Title: Jmjd6, Bifunctional arginine demethylase and lysyl-hydroxylase JMJD6, Rattus norvegicus [Q6AYK2]

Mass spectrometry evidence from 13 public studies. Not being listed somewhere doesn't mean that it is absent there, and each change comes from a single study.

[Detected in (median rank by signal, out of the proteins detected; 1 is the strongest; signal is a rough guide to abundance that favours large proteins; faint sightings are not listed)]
- cultured neuronal cells	#1800 of 6300 (1 study)
- PC12 cells	#1300 of 2900 (2 studies, 1100 to 1600)
- RCS cells	#1600 of 3400 (1 study)
- heart primordium	#2400 of 7200 (1 study)
- INS-1 832/13 cells	#1600 of 3200 (1 study)
- INS-1E cells	#3000 of 10000 (1 study)
- primitive heart tube	#2600 of 7100 (1 study)
- INS-1 cells	#2200 of 5000 (1 study)
- NR8383 cells	#3500 of 6000 (1 study)
- cardiomyocytes	#3400 of 5500 (1 study)

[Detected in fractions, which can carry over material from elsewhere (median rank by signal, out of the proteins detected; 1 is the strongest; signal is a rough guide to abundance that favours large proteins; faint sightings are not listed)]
- INS-1E cells, cytoplasm	#1700 of 6800 (1 study)

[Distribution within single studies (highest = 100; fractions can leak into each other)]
- fractions of INS-1E cells: cytoplasm 100, whole 43, nucleus 20, membranes 16

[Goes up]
- angiotumoroid (tumor cells plus microvascular fragments) vs microvascular fragment spheroid [angiotumoroids of primary rat breast tumor cells co-cultured with adipose-derived microvascular fragments in low-attachment culture vs spheroids of rat adipose-derived microvascular fragments grown in low-attachment culture]: 1.7× (n=4)
- 3 days of differentiation vs undifferentiated myoblasts [membrane-enriched fraction of rat L6 myoblast cell line differentiated into myotubes]: 1.5× (n=3)
- 24 h after oleic acid vs before treatment [lung tissue of rats]: 1.7× (n=3)

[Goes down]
- Torin1 vs untreated, Fam134a knockout [rat RCS chondrosarcoma cells]: 1.6× (n=4)

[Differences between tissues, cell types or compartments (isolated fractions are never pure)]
- cytoplasm vs total lysate [Rattus norvegicus INS-1E cells]: 1.8× higher (n=3)
- membrane fraction vs total lysate [Rattus norvegicus INS-1E cells]: 3.2× lower (n=3)
- nucleus vs total lysate [Rattus norvegicus INS-1E cells]: 2.1× lower (n=3)